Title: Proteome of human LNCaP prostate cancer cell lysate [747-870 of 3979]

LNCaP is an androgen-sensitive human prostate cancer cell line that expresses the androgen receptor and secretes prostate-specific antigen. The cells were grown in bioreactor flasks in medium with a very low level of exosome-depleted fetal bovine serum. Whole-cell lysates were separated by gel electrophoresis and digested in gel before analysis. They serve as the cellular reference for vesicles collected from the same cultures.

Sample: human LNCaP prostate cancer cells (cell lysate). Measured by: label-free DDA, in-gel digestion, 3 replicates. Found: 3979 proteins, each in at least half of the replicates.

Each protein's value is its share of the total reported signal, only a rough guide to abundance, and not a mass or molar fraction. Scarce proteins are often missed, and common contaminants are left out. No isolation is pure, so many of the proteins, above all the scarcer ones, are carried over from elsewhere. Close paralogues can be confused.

{"Gene name": "HADH", "Accession": "Q16836", "Name": "Hydroxyacyl-coenzyme A dehydrogenase, mitochondrial", "Abundance (%)": 0.017, "Detected in": "3/3", "Usual location": "mitochondrion"}
{"Gene name": "DDX46", "Accession": "Q7L014", "Name": "Probable ATP-dependent RNA helicase DDX46", "Abundance (%)": 0.017, "Detected in": "3/3", "Usual location": "nucleus and cajal body"}
{"Gene name": "DBT", "Accession": "P11182", "Name": "Lipoamide acyltransferase component of branched-chain alpha-keto acid dehydrogenase complex, mitochondrial", "Abundance (%)": 0.017, "Detected in": "3/3", "Usual location": "mitochondrion"}
{"Gene name": "STAT1", "Accession": "P42224", "Name": "Signal transducer and activator of transcription 1-alpha/beta", "Abundance (%)": 0.017, "Detected in": "3/3", "Usual location": "cytoplasm and nucleus"}
{"Gene name": "UBAP2L", "Accession": "Q14157", "Name": "Ubiquitin-associated protein 2-like", "Abundance (%)": 0.017, "Detected in": "3/3", "Usual location": "nucleus and chromosome"}
{"Gene name": "ADPRS", "Accession": "Q9NX46", "Name": "ADP-ribosylhydrolase ARH3", "Abundance (%)": 0.017, "Detected in": "3/3", "Usual location": "nucleus and cytoplasm"}
{"Gene name": "SEPTIN11", "Accession": "Q9NVA2", "Name": "Septin-11", "Abundance (%)": 0.017, "Detected in": "3/3", "Usual location": "cytoplasm and cytoskeleton"}
{"Gene name": "UBE2K", "Accession": "P61086", "Name": "Ubiquitin-conjugating enzyme E2 K", "Abundance (%)": 0.017, "Detected in": "3/3", "Usual location": "cytoplasm"}
{"Gene name": "PRKAR2A", "Accession": "P13861", "Name": "cAMP-dependent protein kinase type II-alpha regulatory subunit", "Abundance (%)": 0.017, "Detected in": "3/3", "Usual location": "cytoplasm and cell membrane"}
{"Gene name": "DPYSL2", "Accession": "Q16555", "Name": "Dihydropyrimidinase-related protein 2", "Abundance (%)": 0.017, "Detected in": "3/3", "Usual location": "cytoplasm and cytosol"}
{"Gene name": "ANXA4", "Accession": "P09525", "Name": "Annexin A4", "Abundance (%)": 0.017, "Detected in": "3/3", "Usual location": "zymogen granule membrane"}
{"Gene name": "RPS26", "Accession": "P62854", "Name": "Small ribosomal subunit protein eS26", "Abundance (%)": 0.017, "Detected in": "3/3", "Usual location": "cytoplasm and cytosol"}
{"Gene name": "RPL23A", "Accession": "P62750", "Name": "Large ribosomal subunit protein uL23", "Abundance (%)": 0.017, "Detected in": "3/3", "Usual location": "cytoplasm and nucleus"}
{"Gene name": "COPS4", "Accession": "Q9BT78", "Name": "COP9 signalosome complex subunit 4", "Abundance (%)": 0.017, "Detected in": "3/3", "Usual location": "cytoplasm and nucleus"}
{"Gene name": "PSME1", "Accession": "Q06323", "Name": "Proteasome activator complex subunit 1", "Abundance (%)": 0.017, "Detected in": "3/3", "Usual location": ""}
{"Gene name": "H3C1", "Accession": "P68431", "Name": "Histone H3.1", "Abundance (%)": 0.017, "Detected in": "3/3", "Usual location": "nucleus and chromosome"}
{"Gene name": "ARPC2", "Accession": "O15144", "Name": "Actin-related protein 2/3 complex subunit 2", "Abundance (%)": 0.017, "Detected in": "3/3", "Usual location": "cytoplasm and cytoskeleton"}
{"Gene name": "NOP58", "Accession": "Q9Y2X3", "Name": "Nucleolar protein 58", "Abundance (%)": 0.017, "Detected in": "3/3", "Usual location": "nucleus and nucleolus"}
{"Gene name": "SMC3", "Accession": "Q9UQE7", "Name": "Structural maintenance of chromosomes protein 3", "Abundance (%)": 0.017, "Detected in": "3/3", "Usual location": "nucleus and chromosome"}
{"Gene name": "SRRT", "Accession": "Q9BXP5", "Name": "Serrate RNA effector molecule homolog", "Abundance (%)": 0.017, "Detected in": "3/3", "Usual location": "nucleus and nucleoplasm"}
{"Gene name": "ENDOD1", "Accession": "O94919", "Name": "Endonuclease domain-containing 1 protein", "Abundance (%)": 0.016, "Detected in": "3/3", "Usual location": "secreted"}
{"Gene name": "AP1M2", "Accession": "Q9Y6Q5", "Name": "AP-1 complex subunit mu-2", "Abundance (%)": 0.016, "Detected in": "3/3", "Usual location": "Golgi and cytoplasmic vesicle"}
{"Gene name": "MT-CO2", "Accession": "P00403", "Name": "Cytochrome c oxidase subunit 2", "Abundance (%)": 0.016, "Detected in": "3/3", "Usual location": "mitochondrion"}
{"Gene name": "SRP54", "Accession": "P61011", "Name": "Signal recognition particle subunit SRP54", "Abundance (%)": 0.016, "Detected in": "3/3", "Usual location": "nucleus and cytoplasm"}
{"Gene name": "CUL5", "Accession": "Q93034", "Name": "Cullin-5", "Abundance (%)": 0.016, "Detected in": "3/3", "Usual location": "nucleus"}
{"Gene name": "PSMB4", "Accession": "P28070", "Name": "Proteasome subunit beta type-4", "Abundance (%)": 0.016, "Detected in": "3/3", "Usual location": "cytoplasm and nucleus"}
{"Gene name": "TRRAP", "Accession": "Q9Y4A5", "Name": "Transformation/transcription domain-associated protein", "Abundance (%)": 0.016, "Detected in": "3/3", "Usual location": "nucleus"}
{"Gene name": "AP2M1", "Accession": "Q96CW1", "Name": "AP-2 complex subunit mu", "Abundance (%)": 0.016, "Detected in": "3/3", "Usual location": "cell membrane and membrane"}
{"Gene name": "TARDBP", "Accession": "Q13148", "Name": "TAR DNA-binding protein 43", "Abundance (%)": 0.016, "Detected in": "3/3", "Usual location": "nucleus and cytoplasm"}
{"Gene name": "DECR1", "Accession": "Q16698", "Name": "2,4-dienoyl-CoA reductase [(3E)-enoyl-CoA-producing], mitochondrial", "Abundance (%)": 0.016, "Detected in": "3/3", "Usual location": "mitochondrion"}
{"Gene name": "SRSF7", "Accession": "Q16629", "Name": "Serine/arginine-rich splicing factor 7", "Abundance (%)": 0.016, "Detected in": "3/3", "Usual location": "nucleus and cytoplasm"}
{"Gene name": "BCLAF1", "Accession": "Q9NYF8", "Name": "Bcl-2-associated transcription factor 1", "Abundance (%)": 0.016, "Detected in": "3/3", "Usual location": "cytoplasm and nucleus"}
{"Gene name": "SRRM2", "Accession": "Q9UQ35", "Name": "Serine/arginine repetitive matrix protein 2", "Abundance (%)": 0.016, "Detected in": "3/3", "Usual location": "nucleus"}
{"Gene name": "OXCT1", "Accession": "P55809", "Name": "Succinyl-CoA:3-ketoacid coenzyme A transferase 1, mitochondrial", "Abundance (%)": 0.016, "Detected in": "3/3", "Usual location": "mitochondrion"}
{"Gene name": "FAM120A", "Accession": "Q9NZB2", "Name": "Constitutive coactivator of PPAR-gamma-like protein 1", "Abundance (%)": 0.016, "Detected in": "3/3", "Usual location": "cytoplasm and cell membrane"}
{"Gene name": "MOGS", "Accession": "Q13724", "Name": "Mannosyl-oligosaccharide glucosidase", "Abundance (%)": 0.016, "Detected in": "3/3", "Usual location": "endoplasmic reticulum"}
{"Gene name": "TBCD", "Accession": "Q9BTW9", "Name": "Tubulin-specific chaperone D", "Abundance (%)": 0.016, "Detected in": "3/3", "Usual location": "cell junction and tight junction"}
{"Gene name": "ECI1", "Accession": "P42126", "Name": "Enoyl-CoA delta isomerase 1, mitochondrial", "Abundance (%)": 0.016, "Detected in": "3/3", "Usual location": "mitochondrion"}
{"Gene name": "DYNC1I2", "Accession": "Q13409", "Name": "Cytoplasmic dynein 1 intermediate chain 2", "Abundance (%)": 0.016, "Detected in": "3/3", "Usual location": "cytoplasm and cytoskeleton"}
{"Gene name": "LARS2", "Accession": "Q15031", "Name": "Leucine--tRNA ligase, mitochondrial", "Abundance (%)": 0.016, "Detected in": "3/3", "Usual location": "mitochondrion"}
{"Gene name": "LRP1", "Accession": "Q07954", "Name": "Prolow-density lipoprotein receptor-related protein 1", "Abundance (%)": 0.016, "Detected in": "3/3", "Usual location": "cell membrane and membrane"}
{"Gene name": "PFAS", "Accession": "O15067", "Name": "Phosphoribosylformylglycinamidine synthase", "Abundance (%)": 0.016, "Detected in": "3/3", "Usual location": "cytoplasm"}
{"Gene name": "UBA6", "Accession": "A0AVT1", "Name": "Ubiquitin-like modifier-activating enzyme 6", "Abundance (%)": 0.016, "Detected in": "3/3", "Usual location": ""}
{"Gene name": "HNRNPF", "Accession": "P52597", "Name": "Heterogeneous nuclear ribonucleoprotein F", "Abundance (%)": 0.016, "Detected in": "3/3", "Usual location": "nucleus and nucleoplasm"}
{"Gene name": "DARS2", "Accession": "Q6PI48", "Name": "Aspartate--tRNA ligase, mitochondrial", "Abundance (%)": 0.016, "Detected in": "3/3", "Usual location": "mitochondrion"}
{"Gene name": "UBA2", "Accession": "Q9UBT2", "Name": "SUMO-activating enzyme subunit 2", "Abundance (%)": 0.016, "Detected in": "3/3", "Usual location": "cytoplasm and nucleus"}
{"Gene name": "PRPF6", "Accession": "O94906", "Name": "Pre-mRNA-processing factor 6", "Abundance (%)": 0.016, "Detected in": "3/3", "Usual location": "nucleus and nucleoplasm"}
{"Gene name": "GNS", "Accession": "P15586", "Name": "N-acetylglucosamine-6-sulfatase", "Abundance (%)": 0.016, "Detected in": "3/3", "Usual location": "lysosome"}
{"Gene name": "PPP1CA", "Accession": "P62136", "Name": "Serine/threonine-protein phosphatase PP1-alpha catalytic subunit", "Abundance (%)": 0.016, "Detected in": "3/3", "Usual location": "cytoplasm and nucleus"}
{"Gene name": "CLPX", "Accession": "O76031", "Name": "ATP-dependent clpX-like chaperone, mitochondrial", "Abundance (%)": 0.016, "Detected in": "3/3", "Usual location": "mitochondrion"}
{"Gene name": "NKRF", "Accession": "O15226", "Name": "NF-kappa-B-repressing factor", "Abundance (%)": 0.016, "Detected in": "2/3", "Usual location": "nucleus and nucleolus"}
{"Gene name": "AGL", "Accession": "P35573", "Name": "Glycogen debranching enzyme", "Abundance (%)": 0.015, "Detected in": "3/3", "Usual location": "cytoplasm"}
{"Gene name": "SOD1", "Accession": "P00441", "Name": "Superoxide dismutase [Cu-Zn]", "Abundance (%)": 0.015, "Detected in": "3/3", "Usual location": "cytoplasm and nucleus"}
{"Gene name": "LBR", "Accession": "Q14739", "Name": "Delta(14)-sterol reductase LBR", "Abundance (%)": 0.015, "Detected in": "3/3", "Usual location": "nucleus and endoplasmic reticulum"}
{"Gene name": "COLGALT1", "Accession": "Q8NBJ5", "Name": "Procollagen galactosyltransferase 1", "Abundance (%)": 0.015, "Detected in": "3/3", "Usual location": "endoplasmic reticulum"}
{"Gene name": "OGA", "Accession": "O60502", "Name": "Protein O-GlcNAcase", "Abundance (%)": 0.015, "Detected in": "3/3", "Usual location": "nucleus and cytoplasm"}
{"Gene name": "LGALS3BP", "Accession": "Q08380", "Name": "Galectin-3-binding protein", "Abundance (%)": 0.015, "Detected in": "3/3", "Usual location": "secreted and extracellular space"}
{"Gene name": "ACAA1", "Accession": "P09110", "Name": "3-ketoacyl-CoA thiolase, peroxisomal", "Abundance (%)": 0.015, "Detected in": "3/3", "Usual location": "peroxisome"}
{"Gene name": "PPM1G", "Accession": "O15355", "Name": "Protein phosphatase 1G", "Abundance (%)": 0.015, "Detected in": "3/3", "Usual location": "cytoplasm and membrane"}
{"Gene name": "PXDN", "Accession": "Q92626", "Name": "Peroxidasin homolog", "Abundance (%)": 0.015, "Detected in": "3/3", "Usual location": "secreted and extracellular space"}
{"Gene name": "DNMT1", "Accession": "P26358", "Name": "DNA (cytosine-5)-methyltransferase 1", "Abundance (%)": 0.015, "Detected in": "3/3", "Usual location": "nucleus"}
{"Gene name": "ATP1B1", "Accession": "P05026", "Name": "Sodium/potassium-transporting ATPase subunit beta-1", "Abundance (%)": 0.015, "Detected in": "3/3", "Usual location": "cell membrane and apical cell membrane"}
{"Gene name": "COPG2", "Accession": "Q9UBF2", "Name": "Coatomer subunit gamma-2", "Abundance (%)": 0.015, "Detected in": "3/3", "Usual location": "cytoplasm and cytosol"}
{"Gene name": "FKBP10", "Accession": "Q96AY3", "Name": "Peptidyl-prolyl cis-trans isomerase FKBP10", "Abundance (%)": 0.015, "Detected in": "3/3", "Usual location": "endoplasmic reticulum"}
{"Gene name": "ANP32A", "Accession": "P39687", "Name": "Acidic leucine-rich nuclear phosphoprotein 32 family member A", "Abundance (%)": 0.015, "Detected in": "3/3", "Usual location": "nucleus and cytoplasm"}
{"Gene name": "NAPRT", "Accession": "Q6XQN6", "Name": "Nicotinate phosphoribosyltransferase", "Abundance (%)": 0.015, "Detected in": "3/3", "Usual location": "cytoplasm and cytosol"}
{"Gene name": "NIT2", "Accession": "Q9NQR4", "Name": "Omega-amidase NIT2", "Abundance (%)": 0.015, "Detected in": "3/3", "Usual location": "cytoplasm"}
{"Gene name": "RBM14", "Accession": "Q96PK6", "Name": "RNA-binding protein 14", "Abundance (%)": 0.015, "Detected in": "3/3", "Usual location": "nucleus and nucleolus"}
{"Gene name": "ERP29", "Accession": "P30040", "Name": "Endoplasmic reticulum resident protein 29", "Abundance (%)": 0.015, "Detected in": "3/3", "Usual location": "endoplasmic reticulum and melanosome"}
{"Gene name": "SRM", "Accession": "P19623", "Name": "Spermidine synthase", "Abundance (%)": 0.015, "Detected in": "3/3", "Usual location": ""}
{"Gene name": "RPS10", "Accession": "P46783", "Name": "Small ribosomal subunit protein eS10", "Abundance (%)": 0.015, "Detected in": "3/3", "Usual location": "cytoplasm and nucleus"}
{"Gene name": "TBC1D9B", "Accession": "Q66K14", "Name": "TBC1 domain family member 9B", "Abundance (%)": 0.015, "Detected in": "3/3", "Usual location": "membrane"}
{"Gene name": "NANS", "Accession": "Q9NR45", "Name": "N-acetylneuraminate-9-phosphate synthase", "Abundance (%)": 0.015, "Detected in": "3/3", "Usual location": ""}
{"Gene name": "DLAT", "Accession": "P10515", "Name": "Dihydrolipoyllysine-residue acetyltransferase component of pyruvate dehydrogenase complex, mitochondrial", "Abundance (%)": 0.015, "Detected in": "3/3", "Usual location": "mitochondrion"}
{"Gene name": "KDM1A", "Accession": "O60341", "Name": "Lysine-specific histone demethylase 1A", "Abundance (%)": 0.015, "Detected in": "3/3", "Usual location": "nucleus and chromosome"}
{"Gene name": "LYPLAL1", "Accession": "Q5VWZ2", "Name": "Lysophospholipase-like protein 1", "Abundance (%)": 0.015, "Detected in": "3/3", "Usual location": "cytoplasm and cytosol"}
{"Gene name": "CYC1", "Accession": "P08574", "Name": "Cytochrome c1, heme protein, mitochondrial", "Abundance (%)": 0.015, "Detected in": "3/3", "Usual location": "mitochondrion"}
{"Gene name": "SLC25A1", "Accession": "P53007", "Name": "Tricarboxylate transport protein, mitochondrial", "Abundance (%)": 0.015, "Detected in": "3/3", "Usual location": "mitochondrion"}
{"Gene name": "U2SURP", "Accession": "O15042", "Name": "U2 snRNP-associated SURP motif-containing protein", "Abundance (%)": 0.015, "Detected in": "3/3", "Usual location": "nucleus"}
{"Gene name": "PGAM5", "Accession": "Q96HS1", "Name": "Serine/threonine-protein phosphatase PGAM5, mitochondrial", "Abundance (%)": 0.015, "Detected in": "3/3", "Usual location": "mitochondrion"}
{"Gene name": "CUL3", "Accession": "Q13618", "Name": "Cullin-3", "Abundance (%)": 0.015, "Detected in": "3/3", "Usual location": "nucleus and Golgi"}
{"Gene name": "ATXN2L", "Accession": "Q8WWM7", "Name": "Ataxin-2-like protein", "Abundance (%)": 0.015, "Detected in": "3/3", "Usual location": "membrane and cytoplasm"}
{"Gene name": "BROX", "Accession": "Q5VW32", "Name": "BRO1 domain-containing protein BROX", "Abundance (%)": 0.015, "Detected in": "3/3", "Usual location": "nucleus"}
{"Gene name": "FKBP3", "Accession": "Q00688", "Name": "Peptidyl-prolyl cis-trans isomerase FKBP3", "Abundance (%)": 0.015, "Detected in": "3/3", "Usual location": "nucleus"}
{"Gene name": "BPNT1", "Accession": "O95861", "Name": "3'(2'),5'-bisphosphate nucleotidase 1", "Abundance (%)": 0.014, "Detected in": "3/3", "Usual location": ""}
{"Gene name": "ARG2", "Accession": "P78540", "Name": "Arginase-2, mitochondrial", "Abundance (%)": 0.014, "Detected in": "3/3", "Usual location": "mitochondrion"}
{"Gene name": "GBE1", "Accession": "Q04446", "Name": "1,4-alpha-glucan-branching enzyme", "Abundance (%)": 0.014, "Detected in": "3/3", "Usual location": ""}
{"Gene name": "IPO4", "Accession": "Q8TEX9", "Name": "Importin-4", "Abundance (%)": 0.014, "Detected in": "3/3", "Usual location": "cytoplasm and nucleus"}
{"Gene name": "ATP6V0A1", "Accession": "Q93050", "Name": "V-type proton ATPase 116 kDa subunit a 1", "Abundance (%)": 0.014, "Detected in": "3/3", "Usual location": "cytoplasmic vesicle and clathrin-coated vesicle membrane"}
{"Gene name": "GTPBP4", "Accession": "Q9BZE4", "Name": "GTP-binding protein 4", "Abundance (%)": 0.014, "Detected in": "3/3", "Usual location": "nucleus and nucleolus"}
{"Gene name": "PSMD12", "Accession": "O00232", "Name": "26S proteasome non-ATPase regulatory subunit 12", "Abundance (%)": 0.014, "Detected in": "3/3", "Usual location": ""}
{"Gene name": "AIMP1", "Accession": "Q12904", "Name": "Aminoacyl tRNA synthase complex-interacting multifunctional protein 1", "Abundance (%)": 0.014, "Detected in": "3/3", "Usual location": "nucleus and cytoplasm"}
{"Gene name": "CAPZB", "Accession": "P47756", "Name": "F-actin-capping protein subunit beta", "Abundance (%)": 0.014, "Detected in": "3/3", "Usual location": "cytoplasm and cytoskeleton"}
{"Gene name": "FXR1", "Accession": "P51114", "Name": "RNA-binding protein FXR1", "Abundance (%)": 0.014, "Detected in": "3/3", "Usual location": "cytoplasm and cytoplasmic ribonucleoprotein granule"}
{"Gene name": "RPL26L1", "Accession": "Q9UNX3", "Name": "Ribosomal protein uL24-like", "Abundance (%)": 0.014, "Detected in": "3/3", "Usual location": ""}
{"Gene name": "SNX1", "Accession": "Q13596", "Name": "Sorting nexin-1", "Abundance (%)": 0.014, "Detected in": "3/3", "Usual location": "endosome membrane and Golgi"}
{"Gene name": "ACIN1", "Accession": "Q9UKV3", "Name": "Apoptotic chromatin condensation inducer in the nucleus", "Abundance (%)": 0.014, "Detected in": "3/3", "Usual location": "nucleus and nucleoplasm"}
{"Gene name": "RO60", "Accession": "P10155", "Name": "RNA-binding protein RO60", "Abundance (%)": 0.014, "Detected in": "3/3", "Usual location": "cytoplasm"}
{"Gene name": "PUF60", "Accession": "Q9UHX1", "Name": "Poly(U)-binding-splicing factor PUF60", "Abundance (%)": 0.014, "Detected in": "3/3", "Usual location": "nucleus"}
{"Gene name": "CYFIP1", "Accession": "Q7L576", "Name": "Cytoplasmic FMR1-interacting protein 1", "Abundance (%)": 0.014, "Detected in": "3/3", "Usual location": "cytoplasm and perinuclear region"}
{"Gene name": "NAGLU", "Accession": "P54802", "Name": "Alpha-N-acetylglucosaminidase", "Abundance (%)": 0.014, "Detected in": "3/3", "Usual location": "lysosome"}
{"Gene name": "RBM25", "Accession": "P49756", "Name": "RNA-binding protein 25", "Abundance (%)": 0.014, "Detected in": "3/3", "Usual location": "nucleus and cytoplasm"}
{"Gene name": "NT5DC2", "Accession": "Q9H857", "Name": "5'-nucleotidase domain-containing protein 2", "Abundance (%)": 0.014, "Detected in": "3/3", "Usual location": "cytoplasm"}
{"Gene name": "POLDIP2", "Accession": "Q9Y2S7", "Name": "Polymerase delta-interacting protein 2", "Abundance (%)": 0.014, "Detected in": "3/3", "Usual location": "mitochondrion and nucleus"}
{"Gene name": "CLPB", "Accession": "Q9H078", "Name": "Mitochondrial disaggregase", "Abundance (%)": 0.014, "Detected in": "3/3", "Usual location": "mitochondrion"}
{"Gene name": "HNRNPAB", "Accession": "Q99729", "Name": "Heterogeneous nuclear ribonucleoprotein A/B", "Abundance (%)": 0.014, "Detected in": "3/3", "Usual location": "nucleus and cytoplasm"}
{"Gene name": "DNAJA1", "Accession": "P31689", "Name": "DnaJ homolog subfamily A member 1", "Abundance (%)": 0.014, "Detected in": "3/3", "Usual location": "membrane and cytoplasm"}
{"Gene name": "U2AF2", "Accession": "P26368", "Name": "Splicing factor U2AF 65 kDa subunit", "Abundance (%)": 0.014, "Detected in": "3/3", "Usual location": "nucleus"}
{"Gene name": "PREP", "Accession": "P48147", "Name": "Prolyl endopeptidase", "Abundance (%)": 0.014, "Detected in": "3/3", "Usual location": "cytoplasm"}
{"Gene name": "TST", "Accession": "Q16762", "Name": "Thiosulfate sulfurtransferase", "Abundance (%)": 0.014, "Detected in": "3/3", "Usual location": "mitochondrion"}
{"Gene name": "XPO5", "Accession": "Q9HAV4", "Name": "Exportin-5", "Abundance (%)": 0.014, "Detected in": "3/3", "Usual location": "nucleus and cytoplasm"}
{"Gene name": "PDE12", "Accession": "Q6L8Q7", "Name": "2',5'-phosphodiesterase 12", "Abundance (%)": 0.014, "Detected in": "3/3", "Usual location": "mitochondrion"}
{"Gene name": "RAB2A", "Accession": "P61019", "Name": "Ras-related protein Rab-2A", "Abundance (%)": 0.014, "Detected in": "3/3", "Usual location": "endoplasmic reticulum and melanosome"}
{"Gene name": "SCFD1", "Accession": "Q8WVM8", "Name": "Sec1 family domain-containing protein 1", "Abundance (%)": 0.014, "Detected in": "3/3", "Usual location": "cytoplasm and endoplasmic reticulum"}
{"Gene name": "POR", "Accession": "P16435", "Name": "NADPH--cytochrome P450 reductase", "Abundance (%)": 0.014, "Detected in": "3/3", "Usual location": "endoplasmic reticulum"}
{"Gene name": "SRSF3", "Accession": "P84103", "Name": "Serine/arginine-rich splicing factor 3", "Abundance (%)": 0.014, "Detected in": "3/3", "Usual location": "nucleus and cytoplasm"}
{"Gene name": "RCC2", "Accession": "Q9P258", "Name": "Protein RCC2", "Abundance (%)": 0.014, "Detected in": "3/3", "Usual location": "nucleus and nucleolus"}
{"Gene name": "SEC23IP", "Accession": "Q9Y6Y8", "Name": "SEC23-interacting protein", "Abundance (%)": 0.014, "Detected in": "3/3", "Usual location": "cytoplasmic vesicle and copii-coated vesicle membrane"}
{"Gene name": "NUP214", "Accession": "P35658", "Name": "Nuclear pore complex protein Nup214", "Abundance (%)": 0.014, "Detected in": "3/3", "Usual location": "nucleus and nuclear pore complex"}
{"Gene name": "EIF2S2", "Accession": "P20042", "Name": "Eukaryotic translation initiation factor 2 subunit 2", "Abundance (%)": 0.014, "Detected in": "3/3", "Usual location": "cytoplasm and cytosol"}
{"Gene name": "GOLGA4", "Accession": "Q13439", "Name": "Golgin subfamily A member 4", "Abundance (%)": 0.014, "Detected in": "3/3", "Usual location": "cytoplasm and Golgi"}
{"Gene name": "CUL1", "Accession": "Q13616", "Name": "Cullin-1", "Abundance (%)": 0.014, "Detected in": "3/3", "Usual location": ""}
{"Gene name": "ASAH1", "Accession": "Q13510", "Name": "Acid ceramidase", "Abundance (%)": 0.014, "Detected in": "3/3", "Usual location": "lysosome and secreted"}
{"Gene name": "KHDRBS1", "Accession": "Q07666", "Name": "KH domain-containing, RNA-binding, signal transduction-associated protein 1", "Abundance (%)": 0.014, "Detected in": "3/3", "Usual location": "nucleus and cytoplasm"}